## Putative RNA-binding protein (CTHT_0016200) in Chaetomium thermophilum

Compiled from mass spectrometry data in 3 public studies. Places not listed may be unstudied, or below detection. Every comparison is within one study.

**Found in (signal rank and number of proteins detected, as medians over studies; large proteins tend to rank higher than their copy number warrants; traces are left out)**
- mycelium [no. 1100 of 3700 (1 study)]
- cultured cells [no. 2400 of 5000 (1 study)]

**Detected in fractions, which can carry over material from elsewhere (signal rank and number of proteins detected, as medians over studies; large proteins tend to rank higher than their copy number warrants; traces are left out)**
- cultured cells, high-molecular-weight SEC fractions [no. 570 of 3000 (1 study)]